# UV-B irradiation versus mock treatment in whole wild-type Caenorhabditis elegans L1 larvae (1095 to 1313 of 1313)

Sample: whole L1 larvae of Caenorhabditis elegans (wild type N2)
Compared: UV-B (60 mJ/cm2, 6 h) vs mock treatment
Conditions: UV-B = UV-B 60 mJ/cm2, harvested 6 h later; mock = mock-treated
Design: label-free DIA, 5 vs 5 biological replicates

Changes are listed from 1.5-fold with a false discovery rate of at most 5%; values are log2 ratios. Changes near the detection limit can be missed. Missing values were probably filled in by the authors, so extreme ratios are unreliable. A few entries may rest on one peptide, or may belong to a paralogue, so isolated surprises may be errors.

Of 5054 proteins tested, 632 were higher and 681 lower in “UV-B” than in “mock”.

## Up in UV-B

| symbol | protein id | protein name | log2 fold change | replicates agreeing | q |
| --- | --- | --- | --- | --- | --- |
| zmp-4 | Q23227 | Zinc MetalloProtease | +0.7 | 5/5 | 0.01 |
| C33G8.4 | Q18399 | Inhibitor_I29 domain-containing protein | +0.7 | 5/5 | 0.004 |
| dpy-1 | G4SNP7 | DumPY: shorter than wild-type | +0.7 | 5/5 | 0.005 |
| CELE_F48A9.1 | O01568 | Uncharacterized protein | +0.7 | 5/5 | 0.005 |
| maph-1.2 | A9UJN7 | Microtubule-Associated Protein Homolog | +0.7 | 5/5 | 7e-06 |
| efhd-1 | Q9U2A6 | EF HanD calcium binding protein | +0.7 | 5/5 | 0.0001 |
| CELE_Y50D4B.1 | A0A0K3ARN9 | PB1 domain-containing protein | +0.7 | 5/5 | 0.0001 |
| CELE_F26A1.1 | Q19805 | Non-structural maintenance of chromosomes element 4 | +0.7 | 5/5 | 0.001 |
| acin-1 | P91156 | ACINus (Mammalian Apoptotic Chromatin condensation Inducer in the Nucleus) homolog | +0.7 | 5/5 | 0.002 |
| C33A12.3 | Q18357 | UPF0462 protein C4orf33 homolog | +0.7 | 5/5 | 5e-05 |
| CELE_F19F10.9 | O01524 | SNU (Yeast Small NUclear ribonucleoprotein associated) homolog | +0.7 | 5/5 | 0.0004 |
| CELE_K02D7.1 | O61217 | Purine nucleoside phosphorylase | +0.7 | 5/5 | 4e-05 |
| CELE_K02D10.1 | A9Z1J6 | Glycerol-3-phosphate phosphatase | +0.7 | 5/5 | 0.01 |
| tag-273 | A0A061AD47 | LIM zinc-binding domain-containing protein | +0.7 | 5/5 | 0.0002 |
| pqn-63 | Q22265 | Prion-like-(Q/N-rich)-domain-bearing protein | +0.7 | 5/5 | 0.02 |
| CELE_ZK287.1 | J7S127 | CRC domain-containing protein | +0.7 | 5/5 | 0.0007 |
| CELE_F54D5.15 | Q65ZB5 | ZM domain-containing protein | +0.7 | 5/5 | 0.0001 |
| rnp-2 | Q21322 | RNP (RRM RNA binding domain) containing | +0.7 | 5/5 | 0.002 |
| hint-3 | D3KFR7 | HIstidiNe Triad nucleotide-binding protein | +0.7 | 5/5 | 0.001 |
| msi-1 | G5EFS2 | RNA-binding protein Musashi homolog 1 | +0.7 | 5/5 | 0.0004 |
| CELE_Y106G6D.7 | Q9U304 | RRM domain-containing protein | +0.6 | 5/5 | 8e-05 |
| CELE_Y53G8AR.6 | Q9N3G0 | SAP domain-containing protein | +0.6 | 5/5 | 3e-05 |
| C29F5.1 | Q18310 | START domain-containing protein | +0.6 | 5/5 | 0.002 |
| CELE_F39B2.3 | O45496 | 15-oxoprostaglandin 13-reductase | +0.6 | 5/5 | 0.0008 |
| CELE_F28A12.3 | Q22971 | Protein quiver | +0.6 | 5/5 | 0.006 |
| clec-57 | Q19229 | C-type LECtin | +0.6 | 5/5 | 0.003 |
| lim-8 | Q8MNT0 | LIM domain family | +0.6 | 5/5 | 0.001 |
| CELE_K04C1.2 | Q9XVV7 | SAM domain-containing protein | +0.6 | 5/5 | 0.04 |
| tnt-4 | K8ERV5 | TropoNin T | +0.6 | 5/5 | 0.0003 |
| CELE_ZK792.4 | Q23595 | ANK_REP_REGION domain-containing protein | +0.6 | 5/5 | 0.01 |
| cey-1 | O62213 | C. Elegans Y-box | +0.6 | 5/5 | 0.0001 |
| CELE_F20A1.1 | Q19615 | Secreted protein | +0.6 | 5/5 | 0.003 |
| hlh-30 | H2KZZ2 | Helix-loop-helix protein 30 | +0.6 | 5/5 | 0.0003 |
| CELE_F29B9.5 | Q95Q57 | Thioredoxin domain-containing protein | +0.6 | 5/5 | 0.0008 |
| C32E8.5 | P91125 | FHA domain-containing protein | +0.6 | 4/5 | 0.01 |
| CELE_T19D12.1 | Q22579 | VWFA domain-containing protein | +0.6 | 5/5 | 0.007 |
| snrp-27 | Q21739 | Small Nuclear RibonucleoProtein homolog | +0.6 | 5/5 | 0.001 |
| istr-1 | G5ECX8 | Increased Sodium Tolerance Related | +0.6 | 5/5 | 2e-06 |
| pir-2 | P34442 | Probable tyrosine-protein phosphatase pir-2 | +0.6 | 5/5 | 0.02 |
| CELE_F39G3.3 | O16274 | Histone H3-K79 methyltransferase | +0.6 | 5/5 | 0.01 |
| CELE_Y48G1C.12 | Q2WF61 | Anaphase-promoting complex subunit 10 | +0.6 | 5/5 | 0.03 |
| CELE_K01G5.9 | G5EF83 | TASPase homolog | +0.6 | 5/5 | 0.0002 |
| CELE_F17C11.4 | N1NVB6 | OB domain-containing protein | +0.6 | 5/5 | 0.0002 |
| dur-1 | Q7JLY3 | Dauer Up-Regulated | +0.6 | 5/5 | 0.0001 |
| CELE_M163.8 | Q6BES2 | ShKT domain-containing protein | +0.6 | 5/5 | 0.03 |
| vps-32.1 | Q18886 | Related to yeast Vacuolar Protein Sorting factor | +0.6 | 5/5 | 0.0006 |
| ttr-53 | Q22500 | TransThyretin-Related family domain | +0.6 | 5/5 | 0.003 |
| brp-1 | Q9U1S2 | Bypass of Response to Pheromone in yeast | +0.6 | 5/5 | 0.002 |
| nasp-1 | Q17886 | Protein NASP homolog 1 | +0.6 | 5/5 | 0.0001 |
| zig-12 | Q21465 | 2 (Zwei) IG domain protein | +0.6 | 5/5 | 0.0004 |
| cpn-4 | O44727 | Calponin-homology (CH) domain-containing protein | +0.6 | 5/5 | 0.001 |
| endu-2 | Q9GYM9 | ENDonuclease, poly(U) specific | +0.6 | 5/5 | 5e-05 |
| CELE_F28B4.3 | Q19853 | C-type LECtin | +0.6 | 5/5 | 0.0002 |
| CELE_W04B5.3 | H2KZL0 | Galectin | +0.6 | 5/5 | 0.002 |
| nova-1 | Q9GRY9 | NOVA kh (KH) homology domain homolog | +0.6 | 5/5 | 0.0004 |
| par-2 | H2L089 | Uncharacterized protein | +0.6 | 5/5 | 0.01 |
| CELE_K08E7.6 | Q21345 | Myb_DNA-bind_5 domain-containing protein | +0.6 | 5/5 | 0.05 |
| gst-12 | Q93695 | Glutathione S-Transferase | +0.6 | 5/5 | 0.002 |
| myo-5 | Q21000 | MYOsin heavy chain structural genes | +0.6 | 5/5 | 0.0007 |
| clec-146 | B7WNB3 | C-type LECtin | +0.6 | 5/5 | 0.02 |
| lam-3 | G5ECE3 | Laminin subunit alpha lam-3 | +0.6 | 5/5 | 2e-05 |
| CELE_Y43F8C.6 | H8ESF1 | Chromatin complexes subunit BAP18 | +0.6 | 5/5 | 0.008 |
| sir-2.1 | Q21921 | NAD-dependent protein deacetylase sir-2.1 | +0.6 | 5/5 | 6e-05 |
| CELE_T18D3.1 | Q22540 | WD repeat-containing protein 89 | +0.6 | 5/5 | 0.0002 |
| B0238.11 | O16487 | HMG box domain-containing protein | +0.6 | 5/5 | 0.0002 |
| spas-1 | Q8MNV0 | Spastin homolog | +0.6 | 5/5 | 0.008 |
| ttr-25 | Q9XXQ6 | TransThyretin-Related family domain | +0.6 | 5/5 | 0.002 |
| vps-24 | Q9GYK4 | Related to yeast Vacuolar Protein Sorting factor | +0.6 | 5/5 | 8e-05 |
| rad-23 | Q23451 | UV excision repair protein RAD23 | +0.6 | 5/5 | 0.0005 |
| gei-4 | H2L0F6 | GEX Interacting protein | +0.6 | 5/5 | 0.003 |
| amph-1 | Q21004 | AMPHiphysin homolog | +0.6 | 5/5 | 0.001 |
| hmg-12 | G5EDQ2 | High mobility group protein hmg-12 | +0.6 | 5/5 | 8e-05 |
| F08B12.4 | Q19191 | Uncharacterized protein F08B12.4 | +0.6 | 5/5 | 0.02 |
| CELE_Y54E5A.5 | Q9XWK2 | Polysaccharide biosynthesis domain-containing protein | +0.6 | 5/5 | 0.002 |
| unc-115 | Q19240 | Actin-binding lim zn-finger protein limatin involved in axon guidance | +0.6 | 5/5 | 0.0004 |
| flp-12 | G5EBV5 | FMRF-Like Peptide | +0.6 | 5/5 | 0.03 |
| aly-3 | Q21559 | Ref/ALY RNA export adaptor family | +0.6 | 5/5 | 8e-05 |
| bet-1 | Q95Y80 | Bromodomain-containing protein bet-1 | +0.6 | 5/5 | 0.0007 |
| gst-15 | Q93697 | Glutathione S-Transferase | +0.6 | 5/5 | 0.0001 |
| frm-3 | O17905 | FERM domain (Protein4.1-ezrin-radixin-moesin) family | +0.6 | 5/5 | 0.02 |
| CELE_F54E4.3 | Q93786 | DUF19 domain-containing protein | +0.6 | 5/5 | 0.01 |
| cir-1 | G5EBE3 | CIR (Transcription factor CBF1 Interacting coRepressor) homolog | +0.6 | 5/5 | 0.02 |
| CELE_T10B5.4 | A0A0K3ASB6 | aralkylamine N-acetyltransferase | +0.6 | 5/5 | 0.0009 |
| fipp-1 | A0A164D3G3 | Factor Interacting with Poly(A) Polymerase | +0.6 | 5/5 | 0.003 |
| CELE_K11D12.11 | Q95X61 | BPTI/Kunitz inhibitor domain-containing protein | +0.6 | 5/5 | 0.01 |

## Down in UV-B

| gene name | protein id | name | log2 fold change | replicates agreeing | q |
| --- | --- | --- | --- | --- | --- |
| cyp-33e2 | Q27499 | CYtochrome P450 family | -0.7 | 5/5 | 0.05 |
| CELE_K07F5.15 | I7J4C6 | Leydig cell tumor 10 kDa protein homolog | -0.7 | 5/5 | 0.0001 |
| CELE_Y37E3.8 | Q9BKU5 | Large ribosomal subunit protein uL15 | -0.7 | 5/5 | 0.03 |
| CELE_T04G9.4 | Q22171 | L-aminoadipate-semialdehyde dehydrogenase-phosphopantetheinyl transferase | -0.7 | 5/5 | 0.002 |
| mcm-2 | Q9XXI9 | DNA helicase | -0.7 | 5/5 | 2e-05 |
| prmt-9 | O02325 | PRotein arginine MethylTransferase | -0.7 | 5/5 | 2e-06 |
| lyst-1 | G5EFC7 | LYSosomal Trafficking regulator protein | -0.7 | 5/5 | 0.05 |
| CELE_Y16B4A.2 | K8ESM2 | Carboxypeptidase | -0.7 | 5/5 | 2e-05 |
| glo-1 | G5EBF0 | Gut granule LOss | -0.7 | 4/5 | 0.03 |
| CELE_F33A8.4 | O62214 | CTCHY-type domain-containing protein | -0.7 | 5/5 | 0.0005 |
| cbl-1 | O02215 | Cystathionine Beta Lyase | -0.7 | 5/5 | 0.0002 |
| C53H9.2 | O01826 | Large subunit GTPase 1 homolog | -0.7 | 5/5 | 1e-05 |
| rps-10 | O01869 | Ribosomal Protein, Small subunit | -0.7 | 5/5 | 9e-06 |
| yop-1 | Q9N4G8 | Receptor expression-enhancing protein | -0.7 | 5/5 | 0.03 |
| spp-17 | Q8WSN3 | SaPosin-like Protein family | -0.7 | 5/5 | 0.0007 |
| CELE_Y48E1B.3 | O18197 | Geranylgeranyl transferase type-1 subunit beta | -0.7 | 5/5 | 0.006 |
| dmd-7 | O01582 | DM (Doublesex/MAB-3) Domain family | -0.7 | 5/5 | 0.008 |
| C25H3.9 | H2KYV1 | NADH dehydrogenase [ubiquinone] 1 beta subcomplex subunit 5, mitochondrial | -0.7 | 5/5 | 0.02 |
| C01F1.6 | Q17555 | Ankyrin repeat domain-containing protein | -0.7 | 5/5 | 0.004 |
| wdr-46 | Q19873 | WD repeat-containing protein 46 | -0.7 | 5/5 | 0.01 |
| CELE_Y48A6C.4 | Q9XWK5 | Pre-rRNA-processing protein Ipi1 N-terminal domain-containing protein | -0.7 | 5/5 | 0.03 |
| CELE_Y49E10.4 | Q9XTU8 | protein disulfide-isomerase | -0.7 | 5/5 | 0.004 |
| CELE_F41E6.5 | B1GRK5 | FMN hydroxy acid dehydrogenase domain-containing protein | -0.7 | 5/5 | 0.03 |
| B0564.7 | Q17532 | RAP domain-containing protein | -0.7 | 5/5 | 0.0002 |
| C08F8.9 | Q7YX96 | Uncharacterized protein | -0.7 | 5/5 | 0.03 |
| lars-2 | Q23511 | Leucyl Amino-acyl tRNA Synthetase | -0.7 | 5/5 | 0.0005 |
| acl-2 | Q22267 | Putative 1-acyl-sn-glycerol-3-phosphate acyltransferase acl-2 | -0.7 | 5/5 | 0.02 |
| dnc-5 | Q9N4I1 | DyNactin Complex component | -0.7 | 5/5 | 0.01 |
| gldc-1 | Q21962 | Glycine cleavage system P protein | -0.7 | 5/5 | 4e-05 |
| CELE_F45H11.5 | Q95ZT5 | CHCH domain-containing protein | -0.7 | 5/5 | 0.0003 |
| dhod-1 | O01815 | Dihydroorotate dehydrogenase (quinone), mitochondrial | -0.7 | 5/5 | 0.0008 |
| CELE_F33G12.7 | Q2V4S9 | Uncharacterized protein | -0.7 | 5/5 | 0.004 |
| mtq-2 | O16582 | MethylTransferase modifying glutamine (Q) | -0.7 | 5/5 | 3e-05 |
| marc-6 | Q400N4 | MARCH (Membrane-Associated Ring finger (C3HC4)) homolog | -0.7 | 5/5 | 0.02 |
| CELE_F36A2.2 | Q9XVN8 | tRNA-dihydrouridine(16/17) synthase [NAD(P)(+)] | -0.7 | 5/5 | 0.02 |
| CELE_Y39E4B.10 | Q9U2K2 | Uncharacterized protein | -0.7 | 5/5 | 0.01 |
| CELE_K09H9.2 | O44992 | Sister chromatid cohesion protein DCC1 | -0.7 | 5/5 | 0.004 |
| kvs-5 | U4PAX5 | BTB domain-containing protein | -0.7 | 4/5 | 0.02 |
| aman-2 | Q2PJ74 | Alpha-mannosidase | -0.7 | 5/5 | 0.04 |
| nhr-46 | H2KZB8 | Nuclear Hormone Receptor family | -0.7 | 5/5 | 0.01 |
| CELE_Y105E8A.25 | A0A0K3AQN0 | DH domain-containing protein | -0.7 | 5/5 | 0.001 |
| pitp-1 | G5EED9 | PhosphatidylInositol Transfer Protein family | -0.7 | 5/5 | 0.04 |
| sfxn-5 | Q5FC79 | Sideroflexin-5 | -0.7 | 4/5 | 0.03 |
| CELE_R166.2 | Q22003 | Cleft lip and palate transmembrane protein 1 homolog | -0.7 | 5/5 | 0.02 |
| CELE_Y32B12B.2 | Q9XX35 | F-box domain-containing protein | -0.7 | 5/5 | 0.002 |
| ztf-27 | G5EDA0 | Zinc finger putative Transcription Factor family | -0.7 | 5/5 | 0.01 |
| CELE_R03E9.2 | Q21662 | Glycosyl hydrolase family 63 C-terminal domain-containing protein | -0.7 | 5/5 | 0.03 |
| bus-17 | G5EDB3 | Hexosyltransferase | -0.7 | 5/5 | 0.03 |
| rpl-32 | Q22716 | Ribosomal Protein, Large subunit | -0.7 | 5/5 | 0.0001 |
| rfc-1 | Q18841 | RFC (DNA replication factor) family | -0.7 | 5/5 | 0.005 |
| ptb-1 | Q18999 | PTB (HnRNP) homolog | -0.7 | 5/5 | 0.001 |
| rfc-3 | Q18547 | RFC (DNA replication factor) family | -0.7 | 5/5 | 3e-05 |
| rpl-10a | Q9N4I4 | Large ribosomal subunit protein uL1 | -0.7 | 5/5 | 0.0006 |
| C18A11.3 | Q18068 | DUF4309 domain-containing protein | -0.7 | 5/5 | 0.05 |
| rps-8 | V6CM07 | Ribosomal Protein, Small subunit | -0.7 | 5/5 | 0.006 |
| CELE_Y37E11AL.3 | H2KZH7 | Retrotransposon gag protein | -0.7 | 5/5 | 0.009 |
| CELE_F22B5.4 | P90860 | Cytochrome c oxidase subunit 4 | -0.7 | 5/5 | 0.01 |
| lmd-1 | A5JYU6 | LysM Domain (Peptidoglycan binding) protein | -0.7 | 5/5 | 0.02 |
| zipt-9 | Q9XVJ5 | Zrt (ZRT), Irt-(IRT-) like Protein Transporter | -0.7 | 5/5 | 0.001 |
| mma-1 | Q17974 | Leucine-rich PPR motif-containing protein, mitochondrial | -0.7 | 5/5 | 2e-06 |
| CELE_T21B6.3 | Q22631 | Apple domain-containing protein | -0.6 | 5/5 | 0.005 |
| CELE_T28D6.6 | G5EGL2 | Developmentally-regulated GTP-binding protein 1 | -0.6 | 5/5 | 2e-06 |
| tbcc-1 | Q3V5J2 | TuBulin folding Cofactor C homolog | -0.6 | 5/5 | 0.003 |
| CELE_F10E7.6 | Q19303 | Uncharacterized protein | -0.6 | 5/5 | 0.005 |
| rrf-1 | G3MU40 | RNA-dependent RNA polymerase Family | -0.6 | 5/5 | 0.002 |
| rpom-1 | A5PEY3 | DNA-directed RNA polymerase | -0.6 | 5/5 | 0.0005 |
| CELE_F53B3.6 | Q20711 | RNA-binding protein 6 | -0.6 | 5/5 | 0.03 |
| CELE_Y54H5A.2 | Q9BL64 | Protein HGH1 homolog | -0.6 | 5/5 | 3e-05 |
| kbrl-1 | Q19143 | NF-kappa-B inhibitor-interacting Ras-like protein | -0.6 | 5/5 | 0.01 |
| emb-8 | Q09590 | NADPH--cytochrome P450 reductase | -0.6 | 5/5 | 0.006 |
| CELE_F07E5.5 | P91223 | CCHC-type domain-containing protein | -0.6 | 5/5 | 0.0001 |
| ant-1.1 | O45865 | Adenine Nucleotide Translocator | -0.6 | 5/5 | 0.01 |
| mics-1 | Q22638 | Mitochondrial scaffolding protein 1 | -0.6 | 5/5 | 0.01 |
| CELE_Y73E7A.2 | Q9GUM5 | Protein BFR2 | -0.6 | 5/5 | 0.007 |
| CELE_T04B8.5 | A0A0K3AX20 | Solute carrier family 12 member 9 | -0.6 | 5/5 | 0.01 |
| CELE_F26A3.1 | Q93595 | Lipid droplet-associated hydrolase | -0.6 | 5/5 | 0.001 |
| mrpl-4 | O17005 | Mitochondrial Ribosomal Protein, Large | -0.6 | 5/5 | 2e-05 |
| CELE_F46C5.9 | G5EFD7 | WD_REPEATS_REGION domain-containing protein | -0.6 | 5/5 | 0.002 |
| hgap-1 | V6CLC2 | Heterodimeric GTPase Activating Protein subunit | -0.6 | 5/5 | 0.002 |
| tag-123 | O17388 | Transmembrane 9 superfamily member | -0.6 | 4/5 | 0.03 |
| kin-20 | Q20471 | Casein kinase I isoform delta | -0.6 | 5/5 | 0.0001 |
| vha-6 | G5EGP4 | V-type proton ATPase 116 kDa subunit a 3 | -0.6 | 4/5 | 0.04 |
| mdf-2 | Q9NGT3 | MAD (Yeast Mitosis arrest DeFicient) related | -0.6 | 5/5 | 0.006 |
| CELE_Y54E5B.2 | Q9XWF9 | WD_REPEATS_REGION domain-containing protein | -0.6 | 5/5 | 0.0006 |
| CELE_F54D5.12 | G5EE46 | D-2-hydroxyglutarate dehydrogenase, mitochondrial | -0.6 | 5/5 | 2e-05 |
| CELE_Y47G6A.19 | H2L0D7 | Zinc carboxypeptidase A 1 | -0.6 | 5/5 | 0.03 |
| B0207.6 | O01426 | GPN-loop GTPase 2 | -0.6 | 5/5 | 0.003 |
| lact-4 | Q21523 | Beta-LACTamase domain containing | -0.6 | 4/5 | 0.05 |
| dnj-27 | Q9XWE1 | DNaJ domain (Prokaryotic heat shock protein) | -0.6 | 5/5 | 0.0005 |
| C26E6.12 | Q95QU5 | OBG-type G domain-containing protein | -0.6 | 5/5 | 0.05 |
| nsy-1 | Q21029 | Mitogen-activated protein kinase kinase kinase nsy-1 | -0.6 | 5/5 | 0.001 |
| sac-1 | Q93641 | SAC1 PIP phosphatase (Yeast Suppressor of ACtin) homolog | -0.6 | 4/5 | 0.04 |
| sup-12 | H2L051 | SUPpressor | -0.6 | 5/5 | 0.002 |
| C01H6.4 | Q17585 | Flavin-containing monooxygenase | -0.6 | 5/5 | 0.01 |
| mbl-1 | Q94250 | Muscleblind-like protein | -0.6 | 5/5 | 0.01 |
| C49C3.10 | D4PHA0 | Protein kinase domain-containing protein | -0.6 | 5/5 | 0.02 |
| idh-1 | H9G2T4 | Isocitrate dehydrogenase | -0.6 | 5/5 | 5e-05 |
| tag-10 | A0A131MBC3 | DPPIV_N domain-containing protein | -0.6 | 4/5 | 0.05 |
| exos-4.2 | Q9N4P9 | EXOSome (Multiexonuclease complex) component | -0.6 | 5/5 | 0.0002 |
| tag-229 | Q7YTU9 | Hemimethylated DNA-binding domain-containing protein | -0.6 | 5/5 | 0.03 |
| gfi-1 | Q94246 | GEI-4 (Four) Interacting protein | -0.6 | 5/5 | 0.002 |
| CELE_F32D8.4 | Q19965 | PIH1 N-terminal domain-containing protein | -0.6 | 5/5 | 0.002 |
| CELE_F49E8.7 | H2KZY3 | BACK domain-containing protein | -0.6 | 5/5 | 0.002 |
| ril-1 | O17694 | RNAi-Induced Longevity | -0.6 | 4/5 | 0.05 |
| cul-3 | Q17391 | Cullin-3 | -0.6 | 5/5 | 6e-05 |
| C33H5.8 | Q18405 | RNA polymerase II-associated protein 3 | -0.6 | 5/5 | 0.002 |
| metl-2 | Q2MDF2 | MEthylTransferase Like | -0.6 | 5/5 | 0.008 |
| lid-1 | O02218 | Abhydrolase domain-containing protein lid-1 | -0.6 | 5/5 | 0.008 |
| CELE_ZK185.3 | O44195 | Glycine N-acyltransferase-like protein | -0.6 | 5/5 | 2e-05 |
| prmt-6 | O61833 | PRotein arginine MethylTransferase | -0.6 | 5/5 | 0.006 |
| elpc-2 | Q9NEW7 | ELongator complex Protein Component | -0.6 | 5/5 | 0.001 |
| pssy-1 | Q09643 | PhosphatidylSerine SYnthase | -0.6 | 5/5 | 0.03 |
| CELE_K04C2.2 | Q21210 | DNA polymerase V | -0.6 | 5/5 | 4e-05 |
| drh-1 | G5EDI8 | Dicer Related Helicase | -0.6 | 5/5 | 0.03 |
| ugt-5 | Q23336 | UDP-glucuronosyltransferase | -0.6 | 4/5 | 0.02 |
| dnj-7 | P91189 | DNaJ domain (Prokaryotic heat shock protein) | -0.6 | 5/5 | 4e-05 |
| CELE_R07H5.8 | Q93934 | Adenosine kinase | -0.6 | 5/5 | 6e-05 |
| tag-353 | Q93559 | Ubiquitin-like domain-containing protein | -0.6 | 5/5 | 0.02 |
| dhs-19 | Q22392 | DeHydrogenases, Short chain | -0.6 | 4/5 | 0.03 |
| CELE_T22F7.4 | Q8MP14 | DUF19 domain-containing protein | -0.6 | 5/5 | 0.02 |
| imb-3 | Q9N5V3 | IMportin Beta family | -0.6 | 5/5 | 9e-06 |
| ile-1 | G5EDE8 | ERGIC-53-like protein | -0.6 | 4/5 | 0.04 |
| CELE_F21D5.3 | Q19687 | Multicopper oxidase | -0.6 | 5/5 | 0.0007 |
| klp-19 | O45935 | Kinesin-like protein klp-19 | -0.6 | 5/5 | 0.003 |
| CELE_F53F1.2 | P91997 | NADP-dependent oxidoreductase domain-containing protein | -0.6 | 5/5 | 7e-05 |
| rfc-2 | O44175 | RFC (DNA replication factor) family | -0.6 | 5/5 | 0.0001 |
| CELE_T24H7.2 | Q22758 | Hypoxia up-regulated protein 1 | -0.6 | 5/5 | 5e-05 |
| CELE_ZK1058.5 | Q23383 | tRNA N(3)-methylcytidine methyltransferase | -0.6 | 5/5 | 0.008 |
| CELE_T13C2.6 | H2KZX4 | EGF-like domain-containing protein | -0.6 | 4/5 | 0.03 |
| CELE_F44E5.1 | Q9XU97 | ATP synthase subunit e, mitochondrial | -0.6 | 5/5 | 0.01 |
| C34B2.5 | O44951 | TPR_REGION domain-containing protein | -0.6 | 5/5 | 0.04 |
| C23H3.3 | A9Z1L6 | K Homology domain-containing protein | -0.6 | 5/5 | 0.002 |
| egl-15 | Q10656 | Myoblast growth factor receptor egl-15 | -0.6 | 5/5 | 0.02 |
| ftn-2 | Q9TYS3 | Ferritin | -0.6 | 5/5 | 0.004 |